Title: LOC101267611 (CP12 domain-containing protein) in Solanum lycopersicum

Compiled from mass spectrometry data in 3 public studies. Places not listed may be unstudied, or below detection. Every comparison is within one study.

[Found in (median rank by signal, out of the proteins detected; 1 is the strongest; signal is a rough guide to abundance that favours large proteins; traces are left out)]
- stamen — #770 of 2100 (1 study)
- leaf — #1100 of 2100 (1 study)

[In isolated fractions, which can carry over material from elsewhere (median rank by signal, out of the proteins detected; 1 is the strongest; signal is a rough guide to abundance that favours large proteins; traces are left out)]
- phloem exudate — #340 of 1900 (1 study)